# Fjoh_1567, Periplasmic beta-glucosidase, Flavobacterium johnsoniae

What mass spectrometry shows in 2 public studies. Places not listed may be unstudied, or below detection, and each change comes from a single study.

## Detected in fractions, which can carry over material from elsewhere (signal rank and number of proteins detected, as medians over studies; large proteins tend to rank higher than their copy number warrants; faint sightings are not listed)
• cultured cells, culture medium | rank 250 of 1200 (1 study)
• cultured cells, soluble fraction | rank 360 of 2400 (1 study)
• cultured cells, outer membrane | rank 420 of 1800 (1 study)
• cultured cells, membranes | rank 430 of 1800 (1 study)